# Mus musculus Sf3b2 (Splicing factor 3B subunit 2) (entries 1 to 173 of 346)

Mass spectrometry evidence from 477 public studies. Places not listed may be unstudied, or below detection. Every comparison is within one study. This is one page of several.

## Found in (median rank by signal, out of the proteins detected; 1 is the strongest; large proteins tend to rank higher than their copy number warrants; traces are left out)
* Th17 cells: rank 130 of 6000 (1 study)
* induced regulatory T cells: rank 150 of 3800 (1 study)
* MH22a cells: rank 220 of 6300 (1 study)
* ML-1 cells: rank 240 of 7000 (1 study)
* spleen B cells: rank 230 of 5900 (2 studies, 200 to 260)
* naive CD8+ T cells: rank 210 of 4700 (2 studies, 190 to 220)
* lymph node T cells: rank 260 of 7000 (1 study)
* spinal cord neural stem cells: rank 230 of 5400 (1 study)
* spleen T cells: rank 180 of 3300 (1 study)
* posterior presomitic mesoderm: rank 280 of 7400 (1 study)
* spermatogonia: rank 220 of 4600 (1 study)
* spinal cord stem cell cultures: rank 240 of 4900 (1 study)
* somites: rank 290 of 7500 (1 study)
* anterior presomitic mesoderm: rank 300 of 7500 (1 study)
* T cells: rank 290 of 6100 (3 studies, 170 to 650)
* B cells: rank 290 of 6000 (3 studies, 260 to 460)
* orthotopic ovarian tumor: rank 120 of 930 (1 study)
* CGR8 cells: rank 300 of 6000 (1 study)
* KP-1 cells: rank 250 of 3600 (1 study)
* kidney medullary cells: rank 270 of 4200 (1 study)
* blood progenitor cells: rank 400 of 8300 (1 study)
* fibroblasts: rank 360 of 6400 (2 studies, 340 to 380)
* activated B cells: rank 400 of 7800 (2 studies, 330 to 470)
* Th2 cells: rank 390 of 7200 (2 studies, 350 to 430)
* CD8+ T cells: rank 380 of 6600 (10 studies, middle half 350 to 460)
* intestinal crypts: rank 300 of 4100 (1 study)
* mast cells: rank 380 of 6600 (1 study)
* thymus: rank 420 of 8000 (1 study)
* Renca cells: rank 140 of 920 (1 study)
* mIMCD-3 cells: rank 330 of 4700 (1 study)
* lineage-negative bone marrow cells: rank 300 of 4000 (1 study)
* Ba/F3 cells: rank 340 of 4900 (3 studies, 300 to 390)
* cerebral microvessels: rank 230 of 2300 (1 study)
* head: rank 380 of 5800 (1 study)
* forebrain: rank 440 of 7600 (1 study)
* KPK cells: rank 310 of 3700 (1 study)
* CD4+ T cells: rank 420 of 6300 (8 studies, middle half 290 to 530)
* alveolar type 2 cells: rank 330 of 3700 (1 study)
* pre-B cells: rank 300 of 3100 (1 study)
* embryo: rank 430 of 5700 (1 study)
* cytotoxic T cells: rank 460 of 6600 (5 studies, 400 to 550)
* neocortex: rank 420 of 5100 (1 study)
* LLC cells: rank 440 of 5500 (1 study)
* hepatoma cells: rank 570 of 8600 (1 study)
* ovary: rank 550 of 7900 (1 study)
* pancreatic epithelial cells: rank 460 of 5400 (1 study)
* bone marrow inflammatory monocytes: rank 520 of 6700 (1 study)
* pluripotent stem cells: rank 530 of 7000 (1 study)
* glomeruli: rank 640 of 9700 (1 study)
* pancreatic cancer cells: rank 560 of 7100 (1 study)
* peritoneal exudate cells: rank 460 of 4700 (1 study)
* gastruloids: rank 480 of 5000 (1 study)
* femur: rank 530 of 6200 (1 study)
* embryonic stem cells: rank 470 of 4900 (16 studies, middle half 410 to 600)
* primary myoblasts: rank 480 of 5000 (2 studies, 350 to 610)
* liver sinusoidal endothelial cells: rank 550 of 6500 (1 study)
* AML cells: rank 510 of 5600 (1 study)
* marginal zone B cells: rank 490 of 4900 (1 study)
* splenic marginal zone B cells: rank 490 of 4900 (1 study)
* peritoneal mast cells: rank 500 of 4700 (1 study)
* LM3 cells: rank 560 of 5800 (1 study)
* primary neurons: rank 710 of 9200 (1 study)
* spleen: rank 640 of 7000 (6 studies, 150 to 1300)
* lung adenocarcinoma cells: rank 570 of 5500 (1 study)
* pelvis: rank 600 of 6100 (1 study)
* B16 cells: rank 580 of 5600 (1 study)
* embryonic cerebral cortex: rank 610 of 6200 (2 studies, 360 to 860)
* hematopoietic stem cells: rank 270 of 1200 (1 study)
* bEnd.3 cells: rank 580 of 5600 (1 study)
* glomerular endothelial cells: rank 500 of 4000 (1 study)
* bone marrow monocytes: rank 500 of 4100 (1 study)
* microglia: rank 630 of 6300 (5 studies, 570 to 1100)
* podocytes: rank 600 of 5500 (2 studies, 500 to 690)
* forearm bone: rank 640 of 6400 (1 study)
* NCU10K cells: rank 500 of 3600 (1 study)
* EpH4 cells: rank 360 of 1800 (1 study)
* NIH-3T3 cells: rank 620 of 5300 (4 studies, 370 to 820)
* RAW264.7 cells: rank 450 of 2800 (3 studies, 440 to 520)
* T-cell blasts: rank 560 of 4100 (1 study)
* TtT/GF cells: rank 390 of 2000 (1 study)
* kidney glomerulus: rank 820 of 8800 (1 study)
* lung fibroblasts: rank 740 of 7100 (1 study)
* lung tumor-derived cells: rank 380 of 1800 (1 study)
* preMegE bone marrow progenitors: rank 590 of 4200 (1 study)
* GT1-7 cells: rank 590 of 4200 (1 study)
* dorsal root ganglion macrophages: rank 390 of 1900 (1 study)
* osteoclasts: rank 540 of 3400 (1 study)
* tail tendon: rank 450 of 2300 (1 study)
* embryonic fibroblasts: rank 740 of 6400 (14 studies, middle half 600 to 1000)
* bone marrow neutrophils: rank 580 of 3800 (2 studies, 360 to 810)
* abscess interface (Mus musculus with Staphylococcus aureus): rank 440 of 2200 (1 study)
* kidney abscess (Mus musculus with Staphylococcus aureus): rank 440 of 2100 (1 study)
* Paneth cells: rank 650 of 4600 (1 study)
* mesangial cells: rank 570 of 3500 (1 study)
* dendritic cells: rank 230 of 560 (1 study)
* Paneth cells (Mus musculus with Salmonella enterica): rank 680 of 4600 (1 study)
* blood basophils: rank 610 of 3700 (1 study)
* intestinal epithelial cells: rank 880 of 7300 (1 study)
* jejunum: rank 770 of 5500 (2 studies, 690 to 840)
* testis: rank 850 of 6600 (6 studies, 500 to 1200)
* AML12 cells: rank 660 of 3900 (2 studies, 550 to 780)
* liver endothelial cells: rank 690 of 4100 (1 study)
* NSC-34 cells: rank 860 of 6300 (1 study)
* preCFU-E bone marrow progenitors: rank 750 of 4400 (1 study)
* large intestine: rank 960 of 7300 (1 study)
* calvaria: rank 760 of 4600 (1 study)
* kidney cortex: rank 480 of 1800 (1 study)
* BV-2 cells: rank 740 of 4300 (4 studies, 510 to 1500)
* MC3T3 cells: rank 250 of 480 (1 study)
* bone marrow-derived macrophages: rank 800 of 4800 (6 studies, 340 to 1600)
* cultured hippocampal neurons: rank 770 of 4400 (1 study)
* skin fibroblasts: rank 860 of 5400 (1 study)
* blood myeloid cells: rank 920 of 6000 (1 study)
* hepatocytes: rank 980 of 6600 (3 studies, 690 to 1100)
* kidney: rank 950 of 6200 (10 studies, middle half 870 to 1900)
* Hoxb8 progenitor cells: rank 840 of 4800 (1 study)
* retina: rank 580 of 2300 (11 studies, middle half 400 to 830)
* cortical neurons: rank 950 of 6000 (5 studies, 300 to 1600)
* cortical cultures: rank 640 of 2700 (2 studies, 150 to 1100)
* Pfa1 cells: rank 800 of 4100 (1 study)
* lung neutrophils: rank 810 of 4000 (2 studies, 750 to 880)
* preosteoclasts: rank 970 of 5600 (1 study)
* IMG microglial cells: rank 1100 of 7700 (2 studies, 980 to 1300)
* heart endothelial cells: rank 370 of 820 (1 study)
* iKras PDAC cells: rank 930 of 5100 (1 study)
* cecal submucosal edema: rank 590 of 2100 (1 study)
* N9 microglia: rank 1100 of 6300 (1 study)
* distal colon: rank 1000 of 6000 (1 study)
* immortalized bone marrow-derived macrophages: rank 840 of 3900 (4 studies, 370 to 1000)
* intestine: rank 1000 of 6000 (4 studies, 360 to 1500)
* MIN6 cells: rank 1000 of 5600 (2 studies, 970 to 1100)
* proximal colon: rank 1000 of 5900 (1 study)
* pancreatic islets: rank 1000 of 5700 (4 studies, 840 to 2800)
* hematopoietic progenitor cells: rank 1100 of 6600 (1 study)
* back skin: rank 840 of 3600 (1 study)
* mini-oocytes: rank 1100 of 6000 (1 study)
* neural progenitor cells: rank 850 of 3700 (2 studies, 670 to 1000)
* lung: rank 1100 of 6000 (14 studies, middle half 800 to 1500)
* bone marrow: rank 950 of 4400 (4 studies, 610 to 1300)
* cancer-associated fibroblasts: rank 1100 of 5500 (1 study)
* small intestine epithelium: rank 1000 of 4900 (1 study)
* hepatocellular carcinoma tumor: rank 480 of 1100 (1 study)
* reprogrammed hepatocytes: rank 890 of 3800 (1 study)
* ileum: rank 890 of 3800 (2 studies, 850 to 940)
* retinal progenitor cells: rank 1000 of 4700 (1 study)
* C2C12 cells: rank 1100 of 6100 (2 studies, 680 to 1600)
* cortical astrocytes: rank 1200 of 6500 (1 study)
* hippocampal neurons: rank 1300 of 7300 (2 studies, 800 to 1700)
* synovial fluid cells: rank 840 of 3100 (1 study)
* thalamus: rank 1400 of 8800 (1 study)
* neural stem cells: rank 730 of 2300 (2 studies, 560 to 910)
* midbrain: rank 1100 of 5100 (1 study)
* pulmonary artery smooth muscle cells: rank 730 of 2200 (1 study)
* glomerulus: rank 1000 of 4200 (3 studies, 730 to 1300)
* small intestine: rank 1200 of 6000 (2 studies, 570 to 1900)
* CT26 cells: rank 720 of 2100 (1 study)
* lung endothelial cells: rank 480 of 900 (1 study)
* forepaw: rank 940 of 3500 (1 study)
* cortical projection neurons: rank 610 of 1400 (1 study)
* astrocytes: rank 1300 of 6200 (1 study)
* spinal cord macrophages: rank 1500 of 8400 (1 study)
* type II pneumocytes: rank 650 of 1600 (1 study)
* kidney tubules: rank 1300 of 6100 (2 studies, 1200 to 1300)
* cerebellum: rank 1200 of 4800 (6 studies, 550 to 1500)
* cultured microglia: rank 1400 of 7000 (1 study)
* cortical cultures (Mus musculus with Human alphaherpesvirus 1): rank 1100 of 4100 (1 study)
* liver: rank 1200 of 4800 (47 studies, middle half 860 to 1500)
* stomach: rank 1600 of 7700 (3 studies, 910 to 1600)
* gonadal white adipocytes: rank 1600 of 7600 (1 study)
* cone photoreceptors: rank 620 of 1100 (1 study)
* prefrontal cortex: rank 1400 of 5600 (4 studies, 1200 to 1600)
* peritoneal macrophages: rank 1600 of 6800 (1 study)
* left ventricle: rank 1300 of 4900 (2 studies, 1000 to 1700)